LDL receptor protein 1, isoform F (LRP1), Drosophila melanogaster [A0A0B4KFD1]

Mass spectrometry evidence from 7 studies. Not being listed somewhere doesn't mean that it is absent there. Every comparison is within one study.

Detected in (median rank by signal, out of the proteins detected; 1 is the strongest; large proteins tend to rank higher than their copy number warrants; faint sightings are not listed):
* prepupa  no. 2100 of 6900 (1 study)
* S2R+ cells  no. 1700 of 4200 (1 study)
* flight muscle  no. 1600 of 2200 (1 study)
* head  no. 2500 of 5300 (3 studies, 1400 to 3900)
* larva  no. 2600 of 5000 (1 study)

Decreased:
* Drosophila S2R+ cells | Fl(2)d knockdown vs lacZ control knockdown | 1.8× (n=4)
* Drosophila S2R+ cells | Virilizer knockdown vs lacZ control knockdown | 2.8× (n=4)

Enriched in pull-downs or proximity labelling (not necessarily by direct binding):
* NeutrAvidin pull-downs of biotinylated proteins from fat body of Drosophila melanogaster larvae 6 h after wing imaginal disc ablation | Golgi Mgat2-TurboID vs cytosolic V5-TurboID labeling | 95× (n=3)
* NeutrAvidin pull-downs of biotinylated proteins from fat body of Drosophila melanogaster larvae 6 h after wing imaginal disc ablation | ER BirA*G3-ER vs cytosolic V5-TurboID labeling | 150× (n=3)
* NeutrAvidin pull-downs of biotinylated proteins from fat body of Drosophila melanogaster larvae 6 h after wing imaginal disc ablation | Golgi Mgat2-TurboID vs lacZ without TurboID | 53× (n=3)
* NeutrAvidin pull-downs of biotinylated proteins from fat body of Drosophila melanogaster larvae 0 h after wing imaginal disc ablation | Golgi Mgat2-TurboID vs cytosolic V5-TurboID labeling | 11× (n=3); this study has 3 more such comparisons